Os09g0133200 – Os09g0133200 protein, Oryza sativa [Q6K447]

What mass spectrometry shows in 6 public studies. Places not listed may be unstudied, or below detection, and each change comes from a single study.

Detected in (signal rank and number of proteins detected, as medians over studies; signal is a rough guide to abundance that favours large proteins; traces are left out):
- seed [#1000 of 6000 (1 study)]
- leaf [#1500 of 7500 (3 studies, 970 to 1800)]
- shoot [#1400 of 4300 (1 study)]
- seedling [#1400 of 4200 (1 study)]
- shoot (Oryza sativa with Rhizoctonia solani) [#1600 of 4300 (1 study)]
- cultured cells [#1100 of 1900 (1 study)]

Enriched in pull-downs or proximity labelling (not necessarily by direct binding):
- pull-down from GPX1-overexpressing line vs wild type, in pull-downs from native extracts of 2-week-old rice seedlings: 3.1× (n=3)